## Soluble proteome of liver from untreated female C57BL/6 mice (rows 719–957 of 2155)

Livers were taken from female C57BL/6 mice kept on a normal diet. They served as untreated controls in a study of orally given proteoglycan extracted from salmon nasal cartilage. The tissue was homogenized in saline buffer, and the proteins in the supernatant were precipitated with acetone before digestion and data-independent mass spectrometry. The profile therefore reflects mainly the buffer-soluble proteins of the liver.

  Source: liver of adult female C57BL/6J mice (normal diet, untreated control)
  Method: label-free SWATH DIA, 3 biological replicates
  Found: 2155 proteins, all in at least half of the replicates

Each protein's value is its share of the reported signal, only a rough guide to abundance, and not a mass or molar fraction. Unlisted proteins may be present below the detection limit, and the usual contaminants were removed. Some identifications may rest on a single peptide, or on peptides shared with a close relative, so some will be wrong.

{"rank": 719, "gene": "Msrb2", "share (ppm)": 110, "seen in": "3/3"}
{"rank": 720, "gene": "Cps1", "share (ppm)": 110, "seen in": "3/3"}
{"rank": 721, "gene": "Serpina3m", "share (ppm)": 110, "seen in": "3/3"}
{"rank": 722, "gene": "Elavl1", "share (ppm)": 110, "seen in": "3/3"}
{"rank": 723, "gene": "Gpx3", "share (ppm)": 110, "seen in": "3/3"}
{"rank": 724, "gene": "Atp6v1e1", "share (ppm)": 110, "seen in": "3/3"}
{"rank": 725, "gene": "Ensa", "share (ppm)": 110, "seen in": "3/3"}
{"rank": 726, "gene": "Hspa1b", "share (ppm)": 110, "seen in": "3/3"}
{"rank": 727, "gene": "Sepsecs", "share (ppm)": 110, "seen in": "3/3"}
{"rank": 728, "gene": "Ppp2ca", "share (ppm)": 110, "seen in": "3/3"}
{"rank": 729, "gene": "Vps29", "share (ppm)": 110, "seen in": "3/3"}
{"rank": 730, "gene": "Snrpa1", "share (ppm)": 110, "seen in": "3/3"}
{"rank": 731, "gene": "Nmi", "share (ppm)": 110, "seen in": "3/3"}
{"rank": 732, "gene": "Hdhd2", "share (ppm)": 110, "seen in": "3/3"}
{"rank": 733, "gene": "Rpl3", "share (ppm)": 110, "seen in": "3/3"}
{"rank": 734, "gene": "Nudt16", "share (ppm)": 110, "seen in": "3/3"}
{"rank": 735, "gene": "Manba", "share (ppm)": 110, "seen in": "3/3"}
{"rank": 736, "gene": "Idh2", "share (ppm)": 110, "seen in": "3/3"}
{"rank": 737, "gene": "Grb2", "share (ppm)": 110, "seen in": "3/3"}
{"rank": 738, "gene": "Capza1", "share (ppm)": 110, "seen in": "3/3"}
{"rank": 739, "gene": "Hal", "share (ppm)": 110, "seen in": "3/3"}
{"rank": 740, "gene": "Mtdh", "share (ppm)": 110, "seen in": "3/3"}
{"rank": 741, "gene": "Crip2", "share (ppm)": 110, "seen in": "3/3"}
{"rank": 742, "gene": "Proser3", "share (ppm)": 110, "seen in": "3/3"}
{"rank": 743, "gene": "Clip2", "share (ppm)": 110, "seen in": "3/3"}
{"rank": 744, "gene": "Ppa2", "share (ppm)": 110, "seen in": "3/3"}
{"rank": 745, "gene": "Casp7", "share (ppm)": 110, "seen in": "3/3"}
{"rank": 746, "gene": "Txndc12", "share (ppm)": 110, "seen in": "3/3"}
{"rank": 747, "gene": "Suclg1", "share (ppm)": 110, "seen in": "3/3"}
{"rank": 748, "gene": "Adipoq", "share (ppm)": 110, "seen in": "3/3"}
{"rank": 749, "gene": "Ppie", "share (ppm)": 110, "seen in": "3/3"}
{"rank": 750, "gene": "Casp3", "share (ppm)": 100, "seen in": "3/3"}
{"rank": 751, "gene": "Rab11b", "share (ppm)": 100, "seen in": "3/3"}
{"rank": 752, "gene": "Inmt", "share (ppm)": 100, "seen in": "3/3"}
{"rank": 753, "gene": "Ezr", "share (ppm)": 100, "seen in": "3/3"}
{"rank": 754, "gene": "Cfd", "share (ppm)": 100, "seen in": "3/3"}
{"rank": 755, "gene": "Timm10", "share (ppm)": 100, "seen in": "3/3"}
{"rank": 756, "gene": "Gba1", "share (ppm)": 100, "seen in": "3/3"}
{"rank": 757, "gene": "Tfam", "share (ppm)": 100, "seen in": "3/3"}
{"rank": 758, "gene": "S100a8", "share (ppm)": 100, "seen in": "3/3"}
{"rank": 759, "gene": "Dnase2", "share (ppm)": 100, "seen in": "3/3"}
{"rank": 760, "gene": "Hsbp1", "share (ppm)": 100, "seen in": "3/3"}
{"rank": 761, "gene": "Rps4x", "share (ppm)": 100, "seen in": "3/3"}
{"rank": 762, "gene": "Nif3l1", "share (ppm)": 100, "seen in": "3/3"}
{"rank": 763, "gene": "Fuom", "share (ppm)": 100, "seen in": "3/3"}
{"rank": 764, "gene": "Hspa4", "share (ppm)": 100, "seen in": "3/3"}
{"rank": 765, "gene": "Ubxn1", "share (ppm)": 100, "seen in": "3/3"}
{"rank": 766, "gene": "Rpl8", "share (ppm)": 100, "seen in": "3/3"}
{"rank": 767, "gene": "Ssbp1", "share (ppm)": 100, "seen in": "3/3"}
{"rank": 768, "gene": "Cdo1", "share (ppm)": 100, "seen in": "3/3"}
{"rank": 769, "gene": "P01637", "share (ppm)": 99, "seen in": "3/3"}
{"rank": 770, "gene": "Fubp1", "share (ppm)": 99, "seen in": "3/3"}
{"rank": 771, "gene": "Rps11", "share (ppm)": 99, "seen in": "3/3"}
{"rank": 772, "gene": "Sephs1", "share (ppm)": 99, "seen in": "3/3"}
{"rank": 773, "gene": "Npepl1", "share (ppm)": 98, "seen in": "3/3"}
{"rank": 774, "gene": "Ppt1", "share (ppm)": 98, "seen in": "3/3"}
{"rank": 775, "gene": "Abcb9", "share (ppm)": 98, "seen in": "3/3"}
{"rank": 776, "gene": "Adss2", "share (ppm)": 98, "seen in": "3/3"}
{"rank": 777, "gene": "Rpl10", "share (ppm)": 97, "seen in": "3/3"}
{"rank": 778, "gene": "Igkv6-17", "share (ppm)": 97, "seen in": "3/3"}
{"rank": 779, "gene": "Nipsnap3b", "share (ppm)": 97, "seen in": "3/3"}
{"rank": 780, "gene": "Snrpf", "share (ppm)": 97, "seen in": "3/3"}
{"rank": 781, "gene": "Psme2", "share (ppm)": 96, "seen in": "3/3"}
{"rank": 782, "gene": "Scrn2", "share (ppm)": 96, "seen in": "3/3"}
{"rank": 783, "gene": "Ube2n", "share (ppm)": 96, "seen in": "3/3"}
{"rank": 784, "gene": "Gfus", "share (ppm)": 96, "seen in": "3/3"}
{"rank": 785, "gene": "Pcbp2", "share (ppm)": 96, "seen in": "3/3"}
{"rank": 786, "gene": "Mat2a", "share (ppm)": 96, "seen in": "3/3"}
{"rank": 787, "gene": "Gusb", "share (ppm)": 96, "seen in": "3/3"}
{"rank": 788, "gene": "Fam107b", "share (ppm)": 96, "seen in": "3/3"}
{"rank": 789, "gene": "Arglu1", "share (ppm)": 96, "seen in": "3/3"}
{"rank": 790, "gene": "Rps9", "share (ppm)": 95, "seen in": "3/3"}
{"rank": 791, "gene": "Ola1", "share (ppm)": 95, "seen in": "3/3"}
{"rank": 792, "gene": "Rps27l", "share (ppm)": 95, "seen in": "3/3"}
{"rank": 793, "gene": "Pfdn6", "share (ppm)": 95, "seen in": "3/3"}
{"rank": 794, "gene": "Hopx", "share (ppm)": 94, "seen in": "3/3"}
{"rank": 795, "gene": "Chrne", "share (ppm)": 94, "seen in": "3/3"}
{"rank": 796, "gene": "Eif3g", "share (ppm)": 94, "seen in": "3/3"}
{"rank": 797, "gene": "Echdc1", "share (ppm)": 94, "seen in": "3/3"}
{"rank": 798, "gene": "Asrgl1", "share (ppm)": 93, "seen in": "3/3"}
{"rank": 799, "gene": "Jpt2", "share (ppm)": 93, "seen in": "3/3"}
{"rank": 800, "gene": "Nf2", "share (ppm)": 93, "seen in": "2/3"}
{"rank": 801, "gene": "Rpl23", "share (ppm)": 93, "seen in": "3/3"}
{"rank": 802, "gene": "Ewsr1", "share (ppm)": 93, "seen in": "3/3"}
{"rank": 803, "gene": "Ndufa7", "share (ppm)": 92, "seen in": "3/3"}
{"rank": 804, "gene": "Cpox", "share (ppm)": 92, "seen in": "3/3"}
{"rank": 805, "gene": "Arf4", "share (ppm)": 92, "seen in": "3/3"}
{"rank": 806, "gene": "Pdzk1", "share (ppm)": 92, "seen in": "3/3"}
{"rank": 807, "gene": "Prrc2a", "share (ppm)": 92, "seen in": "3/3"}
{"rank": 808, "gene": "Gpi", "share (ppm)": 92, "seen in": "3/3"}
{"rank": 809, "gene": "Crip1", "share (ppm)": 91, "seen in": "3/3"}
{"rank": 810, "gene": "Actbl2", "share (ppm)": 90, "seen in": "3/3"}
{"rank": 811, "gene": "Fga", "share (ppm)": 90, "seen in": "3/3"}
{"rank": 812, "gene": "Cbx1", "share (ppm)": 90, "seen in": "3/3"}
{"rank": 813, "gene": "Eif3c", "share (ppm)": 90, "seen in": "3/3"}
{"rank": 814, "gene": "Ppp1cb", "share (ppm)": 89, "seen in": "3/3"}
{"rank": 815, "gene": "Chmp2a", "share (ppm)": 89, "seen in": "3/3"}
{"rank": 816, "gene": "Vtn", "share (ppm)": 89, "seen in": "3/3"}
{"rank": 817, "gene": "Nudt5", "share (ppm)": 88, "seen in": "3/3"}
{"rank": 818, "gene": "Prkcsh", "share (ppm)": 88, "seen in": "3/3"}
{"rank": 819, "gene": "Erp29", "share (ppm)": 88, "seen in": "3/3"}
{"rank": 820, "gene": "Serpina1a/Serpina1c", "share (ppm)": 88, "seen in": "3/3"}
{"rank": 821, "gene": "Isca2", "share (ppm)": 88, "seen in": "3/3"}
{"rank": 822, "gene": "Atic", "share (ppm)": 87, "seen in": "3/3"}
{"rank": 823, "gene": "Ctso", "share (ppm)": 87, "seen in": "3/3"}
{"rank": 824, "gene": "Mcts1", "share (ppm)": 87, "seen in": "3/3"}
{"rank": 825, "gene": "Rbm3", "share (ppm)": 86, "seen in": "3/3"}
{"rank": 826, "gene": "Tmpo", "share (ppm)": 86, "seen in": "3/3"}
{"rank": 827, "gene": "Pin4", "share (ppm)": 86, "seen in": "3/3"}
{"rank": 828, "gene": "Rps13", "share (ppm)": 86, "seen in": "3/3"}
{"rank": 829, "gene": "Mrrf", "share (ppm)": 86, "seen in": "3/3"}
{"rank": 830, "gene": "Sdha", "share (ppm)": 86, "seen in": "3/3"}
{"rank": 831, "gene": "Abracl", "share (ppm)": 86, "seen in": "3/3"}
{"rank": 832, "gene": "Rab5c", "share (ppm)": 85, "seen in": "3/3"}
{"rank": 833, "gene": "Galt", "share (ppm)": 85, "seen in": "3/3"}
{"rank": 834, "gene": "Igfbp7", "share (ppm)": 85, "seen in": "3/3"}
{"rank": 835, "gene": "C8g", "share (ppm)": 85, "seen in": "3/3"}
{"rank": 836, "gene": "Ppp1r7", "share (ppm)": 84, "seen in": "3/3"}
{"rank": 837, "gene": "Siae", "share (ppm)": 83, "seen in": "3/3"}
{"rank": 838, "gene": "Cda", "share (ppm)": 83, "seen in": "3/3"}
{"rank": 839, "gene": "Adss1", "share (ppm)": 83, "seen in": "3/3"}
{"rank": 840, "gene": "Nolc1", "share (ppm)": 83, "seen in": "3/3"}
{"rank": 841, "gene": "Clip1", "share (ppm)": 83, "seen in": "3/3"}
{"rank": 842, "gene": "Gzmb", "share (ppm)": 83, "seen in": "3/3"}
{"rank": 843, "gene": "Mia3", "share (ppm)": 82, "seen in": "3/3"}
{"rank": 844, "gene": "Stmn1", "share (ppm)": 82, "seen in": "3/3"}
{"rank": 845, "gene": "Sec14l2", "share (ppm)": 82, "seen in": "3/3"}
{"rank": 846, "gene": "Hypk", "share (ppm)": 82, "seen in": "3/3"}
{"rank": 847, "gene": "Gspt1", "share (ppm)": 82, "seen in": "3/3"}
{"rank": 848, "gene": "Vbp1", "share (ppm)": 81, "seen in": "3/3"}
{"rank": 849, "gene": "Drg1", "share (ppm)": 81, "seen in": "3/3"}
{"rank": 850, "gene": "Ces2a", "share (ppm)": 81, "seen in": "3/3"}
{"rank": 851, "gene": "Aspa", "share (ppm)": 81, "seen in": "3/3"}
{"rank": 852, "gene": "Yap1", "share (ppm)": 81, "seen in": "3/3"}
{"rank": 853, "gene": "Bdh2", "share (ppm)": 81, "seen in": "3/3"}
{"rank": 854, "gene": "Gsn", "share (ppm)": 81, "seen in": "3/3"}
{"rank": 855, "gene": "Hmgb3", "share (ppm)": 81, "seen in": "3/3"}
{"rank": 856, "gene": "Ggt1", "share (ppm)": 81, "seen in": "3/3"}
{"rank": 857, "gene": "Bag3", "share (ppm)": 81, "seen in": "3/3"}
{"rank": 858, "gene": "Tmod3", "share (ppm)": 81, "seen in": "3/3"}
{"rank": 859, "gene": "Zranb2", "share (ppm)": 80, "seen in": "3/3"}
{"rank": 860, "gene": "Nampt", "share (ppm)": 80, "seen in": "3/3"}
{"rank": 861, "gene": "Ufd1", "share (ppm)": 80, "seen in": "3/3"}
{"rank": 862, "gene": "Lyrm4", "share (ppm)": 80, "seen in": "3/3"}
{"rank": 863, "gene": "Bsg", "share (ppm)": 80, "seen in": "3/3"}
{"rank": 864, "gene": "Mtpn", "share (ppm)": 80, "seen in": "3/3"}
{"rank": 865, "gene": "Cfi", "share (ppm)": 80, "seen in": "3/3"}
{"rank": 866, "gene": "Asah1", "share (ppm)": 80, "seen in": "3/3"}
{"rank": 867, "gene": "Aamdc", "share (ppm)": 80, "seen in": "3/3"}
{"rank": 868, "gene": "Rtl5", "share (ppm)": 80, "seen in": "2/3"}
{"rank": 869, "gene": "Fetub", "share (ppm)": 79, "seen in": "3/3"}
{"rank": 870, "gene": "Cacybp", "share (ppm)": 79, "seen in": "3/3"}
{"rank": 871, "gene": "Pin1", "share (ppm)": 79, "seen in": "3/3"}
{"rank": 872, "gene": "Acmsd", "share (ppm)": 79, "seen in": "3/3"}
{"rank": 873, "gene": "Cdh2", "share (ppm)": 79, "seen in": "3/3"}
{"rank": 874, "gene": "Tmco1", "share (ppm)": 79, "seen in": "3/3"}
{"rank": 875, "gene": "Ggct", "share (ppm)": 79, "seen in": "3/3"}
{"rank": 876, "gene": "Txndc17", "share (ppm)": 78, "seen in": "3/3"}
{"rank": 877, "gene": "Ecm1", "share (ppm)": 78, "seen in": "3/3"}
{"rank": 878, "gene": "Sumo1", "share (ppm)": 78, "seen in": "3/3"}
{"rank": 879, "gene": "Capzb", "share (ppm)": 78, "seen in": "3/3"}
{"rank": 880, "gene": "Crk", "share (ppm)": 78, "seen in": "3/3"}
{"rank": 881, "gene": "Eef1d", "share (ppm)": 78, "seen in": "3/3"}
{"rank": 882, "gene": "Dazap1", "share (ppm)": 77, "seen in": "3/3"}
{"rank": 883, "gene": "Wdr45b", "share (ppm)": 77, "seen in": "3/3"}
{"rank": 884, "gene": "Prpsap1", "share (ppm)": 77, "seen in": "3/3"}
{"rank": 885, "gene": "Ighg/Ighg2a", "share (ppm)": 77, "seen in": "3/3"}
{"rank": 886, "gene": "Mug1", "share (ppm)": 76, "seen in": "3/3"}
{"rank": 887, "gene": "F2", "share (ppm)": 76, "seen in": "3/3"}
{"rank": 888, "gene": "Fgf1", "share (ppm)": 76, "seen in": "3/3"}
{"rank": 889, "gene": "Nos2", "share (ppm)": 76, "seen in": "3/3"}
{"rank": 890, "gene": "Q9CRC3", "share (ppm)": 76, "seen in": "3/3"}
{"rank": 891, "gene": "Decr2", "share (ppm)": 76, "seen in": "3/3"}
{"rank": 892, "gene": "G3bp1", "share (ppm)": 76, "seen in": "3/3"}
{"rank": 893, "gene": "Galm", "share (ppm)": 76, "seen in": "3/3"}
{"rank": 894, "gene": "Dek", "share (ppm)": 76, "seen in": "3/3"}
{"rank": 895, "gene": "Serf2", "share (ppm)": 75, "seen in": "3/3"}
{"rank": 896, "gene": "Srr", "share (ppm)": 75, "seen in": "3/3"}
{"rank": 897, "gene": "Gpt2", "share (ppm)": 75, "seen in": "3/3"}
{"rank": 898, "gene": "Snrpa", "share (ppm)": 75, "seen in": "3/3"}
{"rank": 899, "gene": "Mblac1", "share (ppm)": 75, "seen in": "3/3"}
{"rank": 900, "gene": "Hdlbp", "share (ppm)": 75, "seen in": "3/3"}
{"rank": 901, "gene": "Cutc", "share (ppm)": 75, "seen in": "3/3"}
{"rank": 902, "gene": "Sppl2a", "share (ppm)": 75, "seen in": "3/3"}
{"rank": 903, "gene": "Mccc2", "share (ppm)": 75, "seen in": "3/3"}
{"rank": 904, "gene": "Enpp5", "share (ppm)": 74, "seen in": "3/3"}
{"rank": 905, "gene": "Cast", "share (ppm)": 74, "seen in": "3/3"}
{"rank": 906, "gene": "Tgm2", "share (ppm)": 74, "seen in": "3/3"}
{"rank": 907, "gene": "Arsa", "share (ppm)": 74, "seen in": "3/3"}
{"rank": 908, "gene": "Isyna1", "share (ppm)": 74, "seen in": "3/3"}
{"rank": 909, "gene": "Xdh", "share (ppm)": 74, "seen in": "3/3"}
{"rank": 910, "gene": "Ostf1", "share (ppm)": 73, "seen in": "3/3"}
{"rank": 911, "gene": "Mat2b", "share (ppm)": 73, "seen in": "3/3"}
{"rank": 912, "gene": "Pfas", "share (ppm)": 73, "seen in": "3/3"}
{"rank": 913, "gene": "Arpp19", "share (ppm)": 73, "seen in": "3/3"}
{"rank": 914, "gene": "Nono", "share (ppm)": 73, "seen in": "3/3"}
{"rank": 915, "gene": "Rps18", "share (ppm)": 73, "seen in": "3/3"}
{"rank": 916, "gene": "Tpm2", "share (ppm)": 73, "seen in": "3/3"}
{"rank": 917, "gene": "Ufc1", "share (ppm)": 72, "seen in": "3/3"}
{"rank": 918, "gene": "Gcdh", "share (ppm)": 72, "seen in": "3/3"}
{"rank": 919, "gene": "Cfdp1", "share (ppm)": 72, "seen in": "3/3"}
{"rank": 920, "gene": "Szrd1", "share (ppm)": 72, "seen in": "3/3"}
{"rank": 921, "gene": "Ccdc25", "share (ppm)": 72, "seen in": "3/3"}
{"rank": 922, "gene": "Cct2", "share (ppm)": 71, "seen in": "3/3"}
{"rank": 923, "gene": "Myl12b", "share (ppm)": 71, "seen in": "3/3"}
{"rank": 924, "gene": "Emc8", "share (ppm)": 71, "seen in": "3/3"}
{"rank": 925, "gene": "Cfh", "share (ppm)": 71, "seen in": "3/3"}
{"rank": 926, "gene": "Glyctk", "share (ppm)": 71, "seen in": "3/3"}
{"rank": 927, "gene": "Dstn", "share (ppm)": 71, "seen in": "3/3"}
{"rank": 928, "gene": "Ogfr", "share (ppm)": 71, "seen in": "3/3"}
{"rank": 929, "gene": "H2az1/H2az2", "share (ppm)": 71, "seen in": "3/3"}
{"rank": 930, "gene": "Tagln2", "share (ppm)": 71, "seen in": "3/3"}
{"rank": 931, "gene": "Srsf10", "share (ppm)": 70, "seen in": "3/3"}
{"rank": 932, "gene": "As3mt", "share (ppm)": 70, "seen in": "3/3"}
{"rank": 933, "gene": "Ado", "share (ppm)": 70, "seen in": "3/3"}
{"rank": 934, "gene": "Cox17", "share (ppm)": 69, "seen in": "3/3"}
{"rank": 935, "gene": "Rab32", "share (ppm)": 69, "seen in": "3/3"}
{"rank": 936, "gene": "Idh3a", "share (ppm)": 69, "seen in": "3/3"}
{"rank": 937, "gene": "Srp14", "share (ppm)": 69, "seen in": "3/3"}
{"rank": 938, "gene": "Myg1", "share (ppm)": 69, "seen in": "3/3"}
{"rank": 939, "gene": "Rpl17", "share (ppm)": 69, "seen in": "3/3"}
{"rank": 940, "gene": "Crot", "share (ppm)": 69, "seen in": "3/3"}
{"rank": 941, "gene": "Nars1", "share (ppm)": 68, "seen in": "3/3"}
{"rank": 942, "gene": "Sumf2", "share (ppm)": 68, "seen in": "3/3"}
{"rank": 943, "gene": "Crkl", "share (ppm)": 68, "seen in": "3/3"}
{"rank": 944, "gene": "Larp4", "share (ppm)": 68, "seen in": "3/3"}
{"rank": 945, "gene": "Eif2s2", "share (ppm)": 67, "seen in": "3/3"}
{"rank": 946, "gene": "Syncrip", "share (ppm)": 67, "seen in": "3/3"}
{"rank": 947, "gene": "Pcna", "share (ppm)": 67, "seen in": "3/3"}
{"rank": 948, "gene": "Rabif", "share (ppm)": 67, "seen in": "3/3"}
{"rank": 949, "gene": "Eny2", "share (ppm)": 66, "seen in": "3/3"}
{"rank": 950, "gene": "Strap", "share (ppm)": 66, "seen in": "3/3"}
{"rank": 951, "gene": "Fgb", "share (ppm)": 66, "seen in": "3/3"}
{"rank": 952, "gene": "Dnajc8", "share (ppm)": 66, "seen in": "3/3"}
{"rank": 953, "gene": "Nop16", "share (ppm)": 66, "seen in": "3/3"}
{"rank": 954, "gene": "Ppm1g", "share (ppm)": 66, "seen in": "3/3"}
{"rank": 955, "gene": "Gsta4", "share (ppm)": 66, "seen in": "3/3"}
{"rank": 956, "gene": "Apoe", "share (ppm)": 66, "seen in": "3/3"}
{"rank": 957, "gene": "Hdgfl3", "share (ppm)": 65, "seen in": "3/3"}